IPS3 (Probable inositol 3-phosphate synthase isozyme 3), Arabidopsis thaliana [Q9LX12]

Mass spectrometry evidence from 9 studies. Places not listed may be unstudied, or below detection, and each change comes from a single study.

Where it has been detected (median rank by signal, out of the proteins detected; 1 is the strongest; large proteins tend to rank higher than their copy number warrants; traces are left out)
- seedling | no. 1700 of 6200 (4 studies, 1400 to 2500)
- root | no. 2200 of 7600 (3 studies, 1500 to 3800)
- shoot | no. 2200 of 3700 (1 study)

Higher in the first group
- 150 mM NaCl for 2 days vs untreated, in Col-0 — seedlings of Arabidopsis thaliana Col-0 — 13× (n=3)
- nitrogen starvation vs control with nitrogen, in atg5 knockout — Arabidopsis thaliana plants — 13× (n=4)
- nitrogen starvation vs control with nitrogen, in atg8 nine-gene mutant — Arabidopsis thaliana plants — 15× (n=4)

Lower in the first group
- carbon starvation vs control with carbon — Arabidopsis thaliana Col-0 plants — 4.7× (n=4)
- carbon starvation vs control with carbon, in atg5 knockout — Arabidopsis thaliana plants — quantified only in atg5 control (n=4)
- carbon starvation vs control with carbon, in atg7 knockout — Arabidopsis thaliana plants — 37× (n=4)
- carbon starvation vs control with carbon, in atg8 nine-gene mutant — Arabidopsis thaliana plants — 28× (n=4)